ATP5PD, ATP synthase subunit d, mitochondrial, Equus caballus

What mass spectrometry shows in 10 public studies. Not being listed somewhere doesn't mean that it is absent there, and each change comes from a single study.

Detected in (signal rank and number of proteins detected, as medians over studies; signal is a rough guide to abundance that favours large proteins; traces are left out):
left atrium	no. 160 of 2800 (2 studies, 46 to 280)
yolk sac fluid	no. 86 of 660 (1 study)
left ventricle	no. 190 of 2700 (1 study)
right atrium	no. 250 of 3000 (1 study)
sperm	no. 88 of 190 (2 studies, 83 to 94)
common digital extensor tendon	no. 450 of 3800 (1 study)
superficial digital flexor tendon	no. 510 of 4600 (1 study)
deep digital flexor tendon	no. 530 of 3900 (1 study)
dental pulp	no. 430 of 880 (1 study)
endometrium	no. 670 of 2000 (1 study)
articular cartilage	no. 860 of 3000 (1 study)
myofibroblasts	no. 1000 of 3200 (1 study)